RE28271p (Dmel\CG5726), Drosophila melanogaster

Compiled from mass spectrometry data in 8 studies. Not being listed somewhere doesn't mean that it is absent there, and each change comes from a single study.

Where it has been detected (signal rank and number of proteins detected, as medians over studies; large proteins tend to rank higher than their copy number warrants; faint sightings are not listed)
  S2R+ cells — rank 1500 of 4200 (1 study)
  larva — rank 3000 of 5000 (1 study)
  prepupa — rank 3800 of 6900 (1 study)

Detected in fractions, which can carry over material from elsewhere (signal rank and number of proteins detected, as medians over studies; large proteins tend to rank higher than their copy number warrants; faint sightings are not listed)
  embryo, nucleus — rank 810 of 3600 (1 study)
  L2-4 cells, final pellet — rank 790 of 3300 (1 study)

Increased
  indirect flight muscles of adult Drosophila melanogaster | salm knockdown vs wild type | 2.7x (n=2)

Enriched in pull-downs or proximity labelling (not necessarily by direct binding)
  anti-GFP pull-downs from 0-2 hour old Drosophila melanogaster embryos | GFP-Muskelin pull-down vs non-transgenic control pull-down | quantified only in GFP-Muskelin (n=2)
  anti-FLAG pull-downs from whole adult Drosophila melanogaster flies expressing tagged tPAF subunits vs anti-FLAG pull-downs from whole adult Drosophila melanogaster flies expressing 3xFLAG-3xV5-GFP-NLS | Ctr9L pull-down vs GFP control | 3.4x (n=5)
  anti-HA pull-downs from wing imaginal discs of third-instar Drosophila melanogaster larvae | SmD3::HA pull-down vs no-tag control | 8.1x (n=4)